## Proteins in conditioned medium of control-shRNA human cells (rows 1–258 of 3874)

Medium conditioned by cultured human cells carrying a scrambled control shRNA was collected and its proteins analysed. These cells are the control for knockdown of the m6A methyltransferase METTL3.

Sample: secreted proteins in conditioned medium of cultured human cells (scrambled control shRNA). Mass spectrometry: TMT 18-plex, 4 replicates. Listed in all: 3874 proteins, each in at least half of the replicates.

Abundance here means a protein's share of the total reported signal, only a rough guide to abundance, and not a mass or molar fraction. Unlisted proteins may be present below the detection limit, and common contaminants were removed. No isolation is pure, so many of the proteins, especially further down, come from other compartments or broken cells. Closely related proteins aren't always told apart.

1. PPIA — 2.1%, annotated in: cytoplasm and secreted
2. VIM — 2%, annotated in: cytoplasm and cytoskeleton
3. ENO1 — 1.8%, annotated in: cytoplasm and cell membrane
4. MMP1 — 1.3%, annotated in: secreted and extracellular space
5. ACTG1 — 1.1%, annotated in: cytoplasm and cytoskeleton
6. ACTB — 1.1%, annotated in: cytoplasm and cytoskeleton
7. LDHA — 1.1%, annotated in: cytoplasm
8. SERPINE1 — 1%, annotated in: secreted
9. HSPA8 — 1%, annotated in: cytoplasm and melanosome
10. YWHAE — 0.91%, annotated in: nucleus and cytoplasm
11. YWHAQ — 0.88%, annotated in: cytoplasm
12. YWHAZ — 0.88%, annotated in: cytoplasm and melanosome
13. YWHAB — 0.88%, annotated in: cytoplasm and melanosome
14. YWHAG — 0.86%, annotated in: cytoplasm and cytosol
15. SFN — 0.83%, annotated in: cytoplasm and nucleus
16. YWHAH — 0.83%
17. CTSD — 0.82%, annotated in: lysosome and melanosome
18. PKM — 0.82%, annotated in: cytoplasm and nucleus
19. PLEC — 0.81%, annotated in: cytoplasm and cytoskeleton
20. LGALS3BP — 0.75%, annotated in: secreted and extracellular space
21. FLNA — 0.7%, annotated in: cytoplasm and cell cortex
22. MSN — 0.66%, annotated in: cell membrane and cytoplasm
23. FLNB — 0.66%, annotated in: cytoplasm and cell cortex
24. HSPA2 — 0.64%, annotated in: cytoplasm and cytoskeleton
25. HSPA1A — 0.63%, annotated in: cytoplasm and nucleus
26. PFN1 — 0.62%, annotated in: cytoplasm and cytoskeleton
27. MIF — 0.6%, annotated in: secreted and cytoplasm
28. PLAU — 0.6%, annotated in: secreted
29. HSPA5 — 0.55%, annotated in: endoplasmic reticulum and melanosome
30. TUBA1A — 0.55%, annotated in: cytoplasm and cytoskeleton
31. HSPA1L — 0.55%
32. TUBB — 0.55%, annotated in: cytoplasm and cytoskeleton
33. GAPDH — 0.54%, annotated in: cytoplasm and cytosol
34. TUBA1C — 0.54%, annotated in: cytoplasm and cytoskeleton
35. EZR — 0.53%, annotated in: apical cell membrane and cell projection
36. TUBB4B — 0.53%, annotated in: cytoplasm and cytoskeleton
37. THBS1 — 0.52%, annotated in: secreted and cell surface
38. ALDOA — 0.51%, annotated in: cytoplasm and myofibril
39. KRT8 — 0.51%, annotated in: cytoplasm and nucleus
40. TUBA4A — 0.49%, annotated in: cytoplasm and cytoskeleton
41. ACTBL2 — 0.49%, annotated in: cytoplasm and cytoskeleton
42. HSP90AA1 — 0.46%, annotated in: nucleus and cytoplasm
43. EEF1A1 — 0.46%, annotated in: cytoplasm and nucleus
44. QSOX1 — 0.46%, annotated in: Golgi and secreted
45. PPIAL4H — 0.46%, annotated in: cytoplasm
46. KRT7 — 0.45%, annotated in: cytoplasm
47. TUBB2A — 0.44%, annotated in: cytoplasm and cytoskeleton
48. PRDX1 — 0.43%, annotated in: cytoplasm and melanosome
49. TPM4 — 0.42%, annotated in: cytoplasm and cytoskeleton
50. TKT — 0.42%
51. LDHB — 0.42%, annotated in: cytoplasm and mitochondrion
52. TPI1 — 0.41%, annotated in: cytoplasm
53. FLNC — 0.4%, annotated in: cytoplasm and membrane
54. TUBB3 — 0.4%, annotated in: cytoplasm and cytoskeleton
55. IGFBP4 — 0.39%, annotated in: secreted
56. PGK1 — 0.39%, annotated in: cytoplasm and cytosol
57. PRDX2 — 0.38%, annotated in: cytoplasm
58. ACTN1 — 0.38%, annotated in: cytoplasm and cytoskeleton
59. EEF2 — 0.38%, annotated in: cytoplasm and nucleus
60. ACTN4 — 0.38%, annotated in: nucleus and cytoplasm
61. TPM3 — 0.38%, annotated in: cytoplasm and cytoskeleton
62. RDX — 0.37%, annotated in: cell membrane and cytoplasm
63. TUBA3E — 0.37%, annotated in: cytoplasm and cytoskeleton
64. FN1 — 0.36%, annotated in: secreted and extracellular space
65. PSAP — 0.36%, annotated in: lysosome and secreted
66. HSP90AB1 — 0.35%, annotated in: cytoplasm and melanosome
67. NME2 — 0.35%, annotated in: cytoplasm and cell projection
68. TIMP1 — 0.35%, annotated in: secreted
69. EEF1A2 — 0.34%, annotated in: endoplasmic reticulum
70. POTEF — 0.33%, annotated in: cytoplasm and cell cortex
71. NME1 — 0.32%, annotated in: cytoplasm and nucleus
72. TPM1 — 0.32%, annotated in: cytoplasm and cytoskeleton
73. ATP5F1B — 0.31%, annotated in: mitochondrion
74. S100A6 — 0.31%, annotated in: nucleus and cytoplasm
75. HSPA6 — 0.31%
76. EEF1G — 0.31%
77. GPI — 0.31%, annotated in: cytoplasm and secreted
78. LMNA — 0.3%, annotated in: nucleus and nucleoplasm
79. MYH9 — 0.3%, annotated in: cytoplasm and cytoskeleton
80. VCP — 0.29%, annotated in: cytoplasm and cytosol
81. LGALS1 — 0.28%, annotated in: secreted and extracellular space
82. HSPA4 — 0.27%, annotated in: cytoplasm
83. HSPE1 — 0.27%, annotated in: mitochondrion
84. STIP1 — 0.27%, annotated in: cytoplasm and nucleus
85. TLN1 — 0.27%, annotated in: cell projection and ruffle membrane
86. MDH1 — 0.27%, annotated in: cytoplasm and cytosol
87. CLSTN1 — 0.26%, annotated in: postsynaptic cell membrane and endoplasmic reticulum
88. GDI2 — 0.26%, annotated in: cytoplasm and membrane
89. VCL — 0.24%, annotated in: cell membrane and cell junction
90. POTEI — 0.24%
91. TARS1 — 0.24%, annotated in: cytoplasm
92. IGFBP7 — 0.24%, annotated in: secreted
93. SPTBN1 — 0.23%, annotated in: cytoplasm and cytoskeleton
94. PRDX6 — 0.23%, annotated in: cytoplasm and lysosome
95. POTEJ — 0.22%
96. TUBB6 — 0.22%, annotated in: cytoplasm and cytoskeleton
97. NCL — 0.21%, annotated in: nucleus and nucleolus
98. CTSL — 0.21%, annotated in: lysosome and apical cell membrane
99. FTH1 — 0.21%, annotated in: cytoplasm and lysosome
100. TXN — 0.21%, annotated in: nucleus and cytoplasm
101. SPTAN1 — 0.21%, annotated in: cytoplasm and cytoskeleton
102. RPS27A — 0.21%, annotated in: cytoplasm and nucleus
103. NME2P1 — 0.2%
104. EIF4A1 — 0.2%, annotated in: cytoplasm and perinuclear region
105. NAMPT — 0.2%, annotated in: nucleus and cytoplasm
106. TUBB1 — 0.2%, annotated in: cytoplasm and cytoskeleton
107. NPEPPS — 0.2%, annotated in: cytoplasm and cytosol
108. EIF5A — 0.2%, annotated in: cytoplasm and nucleus
109. CCN2 — 0.18%, annotated in: secreted and extracellular space
110. HSP90AB3P — 0.18%, annotated in: cytoplasm
111. PLS3 — 0.18%, annotated in: cytoplasm
112. EIF5A2 — 0.18%, annotated in: cytoplasm and nucleus
113. PNP — 0.18%, annotated in: cytoplasm
114. DYNC1H1 — 0.18%, annotated in: cytoplasm and cytoskeleton
115. HNRNPA2B1 — 0.18%, annotated in: nucleus and nucleoplasm
116. MDH2 — 0.18%, annotated in: mitochondrion
117. LAMP2 — 0.17%, annotated in: lysosome and endosome membrane
118. CLIC1 — 0.17%, annotated in: nucleus and cytoplasm
119. PSMA6 — 0.17%, annotated in: cytoplasm and nucleus
120. H2BC12 — 0.17%, annotated in: nucleus and chromosome
121. H2BC13 — 0.17%, annotated in: nucleus and chromosome
122. LOXL2 — 0.17%, annotated in: secreted and extracellular space
123. CLTC — 0.17%, annotated in: cytoplasmic vesicle membrane and membrane
124. H2BC11 — 0.17%, annotated in: nucleus and chromosome
125. DDB1 — 0.17%, annotated in: cytoplasm and nucleus
126. CCT8 — 0.16%, annotated in: cytoplasm and cytoskeleton
127. CST1 — 0.16%, annotated in: secreted
128. GDI1 — 0.16%, annotated in: cytoplasm and Golgi
129. PYGB — 0.16%
130. HSPH1 — 0.15%, annotated in: cytoplasm
131. SYNE1 — 0.15%, annotated in: nucleus and cytoplasm
132. TUBAL3 — 0.15%, annotated in: cytoplasm and cytoskeleton
133. PLAT — 0.15%, annotated in: secreted and extracellular space
134. HSPA9 — 0.15%, annotated in: mitochondrion and nucleus
135. CFL1 — 0.15%, annotated in: nucleus and cytoplasm
136. GSTO1 — 0.15%, annotated in: cytoplasm and cytosol
137. PPIB — 0.15%, annotated in: virion and endoplasmic reticulum
138. TALDO1 — 0.15%, annotated in: nucleus and cytoplasm
139. WDR1 — 0.15%, annotated in: cytoplasm and cytoskeleton
140. CALM1 — 0.14%, annotated in: cytoplasm and cytoskeleton
141. PABPC1 — 0.14%, annotated in: cytoplasm and stress granule
142. FSTL1 — 0.14%, annotated in: secreted
143. CACYBP — 0.14%, annotated in: nucleus and cytoplasm
144. NPM1 — 0.14%, annotated in: nucleus and nucleolus
145. EIF4A2 — 0.14%
146. ACLY — 0.14%, annotated in: cytoplasm and cytosol
147. B2M — 0.13%, annotated in: secreted and cell surface
148. HEXB — 0.13%, annotated in: lysosome and cytoplasmic vesicle
149. KRT18 — 0.13%, annotated in: nucleus and cytoplasm
150. IQGAP1 — 0.13%, annotated in: cell membrane and nucleus
151. TAGLN2 — 0.13%
152. PYGL — 0.13%, annotated in: cytoplasm and cytosol
153. HNRNPA1 — 0.12%, annotated in: nucleus and cytoplasm
154. PRDX4 — 0.12%, annotated in: cytoplasm and endoplasmic reticulum
155. ALDOC — 0.12%
156. PEBP1 — 0.12%, annotated in: cytoplasm
157. APP — 0.12%, annotated in: cell membrane and membrane
158. HARS1 — 0.12%, annotated in: cytoplasm
159. SERPINB6 — 0.12%, annotated in: cytoplasm
160. DDX39B — 0.12%, annotated in: nucleus and cytoplasm
161. CCT5 — 0.11%, annotated in: cytoplasm and cytoskeleton
162. GSS — 0.11%
163. FASN — 0.11%, annotated in: cytoplasm and melanosome
164. SYNCRIP — 0.11%, annotated in: cytoplasm and microsome
165. UBE2N — 0.11%, annotated in: nucleus and cytoplasm
166. DDX39A — 0.11%, annotated in: nucleus and cytoplasm
167. SEMA7A — 0.11%, annotated in: cell membrane
168. H4C1 — 0.11%, annotated in: nucleus and chromosome
169. ILF2 — 0.11%, annotated in: nucleus and nucleolus
170. ARPC4 — 0.11%, annotated in: cytoplasm and cytoskeleton
171. PGM1 — 0.11%, annotated in: cytoplasm
172. CD44 — 0.11%, annotated in: cell membrane and cell projection
173. AHNAK — 0.11%, annotated in: nucleus
174. NUCB1 — 0.11%, annotated in: Golgi and cytoplasm
175. EIF3G — 0.11%, annotated in: cytoplasm and nucleus
176. POTEKP — 0.11%, annotated in: cytoplasm and cytoskeleton
177. PABPC3 — 0.11%, annotated in: cytoplasm
178. ALCAM — 0.1%, annotated in: cell membrane and cell projection
179. CCT3 — 0.1%, annotated in: cytoplasm
180. GLO1 — 0.1%
181. LASP1 — 0.1%, annotated in: cytoplasm and cell cortex
182. CORO1C — 0.1%, annotated in: cell membrane and cell projection
183. PSAT1 — 0.1%
184. PPA1 — 0.1%, annotated in: cytoplasm
185. ANXA2 — 0.099%, annotated in: secreted and extracellular space
186. PDIA3 — 0.098%, annotated in: endoplasmic reticulum and melanosome
187. GSN — 0.098%, annotated in: cytoplasm and cytoskeleton
188. LTA4H — 0.098%, annotated in: cytoplasm
189. P4HB — 0.096%, annotated in: endoplasmic reticulum and melanosome
190. AHCY — 0.095%, annotated in: cytoplasm and melanosome
191. C3 — 0.095%, annotated in: secreted and cell surface
192. HNRNPA1L2 — 0.095%, annotated in: nucleus and cytoplasm
193. PSMB3 — 0.094%, annotated in: cytoplasm and nucleus
194. RARS1 — 0.094%, annotated in: cytoplasm and cytosol
195. RBMX — 0.094%, annotated in: nucleus
196. HEXA — 0.089%, annotated in: lysosome
197. PABPC4 — 0.089%, annotated in: cytoplasm
198. APLP2 — 0.089%, annotated in: cell membrane and nucleus
199. PLS1 — 0.088%, annotated in: cytoplasm and cell projection
200. IGF2R — 0.088%, annotated in: Golgi and endosome membrane
201. TGM2 — 0.088%, annotated in: cytoplasm and cytosol
202. TCP1 — 0.087%, annotated in: cytoplasm and cytosol
203. SERPINB1 — 0.087%, annotated in: secreted and cytoplasm
204. CST3 — 0.087%, annotated in: secreted
205. EIF3A — 0.086%, annotated in: cytoplasm
206. HNRNPK — 0.086%, annotated in: cytoplasm and nucleus
207. CCT4 — 0.085%, annotated in: cytoplasm and melanosome
208. BLMH — 0.085%, annotated in: cytoplasm and cytoplasmic granule
209. HNRNPA1L3 — 0.085%
210. PSMA1 — 0.084%, annotated in: cytoplasm and nucleus
211. G6PD — 0.084%, annotated in: cytoplasm and cytosol
212. HNRNPR — 0.084%, annotated in: nucleus and microsome
213. SH3BGRL3 — 0.084%, annotated in: cytoplasm and cytosol
214. PGAM1 — 0.083%
215. PSMA3 — 0.082%, annotated in: cytoplasm and nucleus
216. UBA1 — 0.082%, annotated in: cytoplasm and mitochondrion
217. HSP90AA2P — 0.081%, annotated in: cytoplasm
218. HNRNPC — 0.08%, annotated in: nucleus
219. STMN1 — 0.08%, annotated in: cytoplasm and cytoskeleton
220. SND1 — 0.08%, annotated in: cytoplasm and nucleus
221. ILF3 — 0.08%, annotated in: nucleus and nucleolus
222. CTSC — 0.08%, annotated in: lysosome
223. KARS1 — 0.079%, annotated in: cytoplasm and cytosol
224. APEX1 — 0.079%, annotated in: nucleus and nucleolus
225. ARPC2 — 0.078%, annotated in: cytoplasm and cytoskeleton
226. CSE1L — 0.078%, annotated in: cytoplasm and nucleus
227. HNRNPD — 0.078%, annotated in: nucleus and cytoplasm
228. GOT1 — 0.078%, annotated in: cytoplasm
229. HPRT1 — 0.077%, annotated in: cytoplasm
230. CAP1 — 0.077%, annotated in: cell membrane
231. GOT2 — 0.077%, annotated in: mitochondrion and cell membrane
232. TGFBI — 0.077%, annotated in: secreted and extracellular space
233. RACK1 — 0.076%, annotated in: cell membrane and cytoplasm
234. PRKCSH — 0.076%, annotated in: endoplasmic reticulum
235. XRCC6 — 0.076%, annotated in: nucleus and chromosome
236. GGH — 0.075%, annotated in: secreted and extracellular space
237. AGRN — 0.074%, annotated in: secreted and extracellular space
238. PSMA2 — 0.074%, annotated in: cytoplasm and nucleus
239. PLOD1 — 0.074%, annotated in: rough endoplasmic reticulum membrane
240. TBCA — 0.073%, annotated in: cytoplasm and cytoskeleton
241. CCN1 — 0.072%, annotated in: secreted
242. CTSA — 0.072%, annotated in: lysosome
243. PGD — 0.072%, annotated in: cytoplasm
244. NPC2 — 0.072%, annotated in: secreted and endoplasmic reticulum
245. GARS1 — 0.072%, annotated in: cytoplasm and cell projection
246. S100A4 — 0.071%, annotated in: secreted and nucleus
247. KPNB1 — 0.071%, annotated in: cytoplasm and nucleus
248. KRT19 — 0.07%
249. ARHGDIA — 0.07%, annotated in: cytoplasm
250. CAPZA1 — 0.07%, annotated in: cytoplasm and cytoskeleton
251. EEF1D — 0.07%, annotated in: nucleus
252. PSMA7 — 0.07%, annotated in: cytoplasm and nucleus
253. ENO3 — 0.07%, annotated in: cytoplasm
254. NUDC — 0.069%, annotated in: cytoplasm and cytoskeleton
255. KTN1 — 0.068%, annotated in: endoplasmic reticulum
256. COL6A1 — 0.068%, annotated in: secreted and extracellular space
257. LCP1 — 0.068%, annotated in: cytoplasm and cytoskeleton
258. PARK7 — 0.067%, annotated in: cell membrane and cytoplasm

Secreted proteins such as MMP1, SERPINE1, PLAU, THBS1, QSOX1 and LGALS3BP rank high. So do all seven 14-3-3 isoforms, cyclophilin A and glycolytic enzymes, which are commonly released in vesicles.